Title: MROH2B, Maestro heat-like repeat-containing protein family member 2B in Homo sapiens

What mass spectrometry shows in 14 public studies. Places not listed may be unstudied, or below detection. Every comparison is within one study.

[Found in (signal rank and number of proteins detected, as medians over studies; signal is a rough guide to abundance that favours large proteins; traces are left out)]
- sperm [no. 1100 of 4000 (7 studies, 660 to 2000)]
- iPSC-derived cardiomyocytes [no. 3500 of 6000 (1 study)]
- vertebra [no. 3500 of 5700 (1 study)]
- K562 cells [no. 3700 of 6100 (2 studies, 3500 to 3900)]
- skull [no. 3500 of 5100 (1 study)]

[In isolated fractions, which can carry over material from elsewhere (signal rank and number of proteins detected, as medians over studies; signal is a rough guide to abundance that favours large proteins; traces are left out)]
- T47D cells, mitochondria [no. 600 of 2100 (1 study)]

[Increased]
- CTCF degradation by IAA (48 h) vs untreated — human SEM B-cell acute lymphoblastic leukemia cells carrying an auxin-inducible degron on CTCF — 1.4x (n=3)
- CKD stage 5 vs CKD stage 1 — urine of adult people — 7.1x (n=9)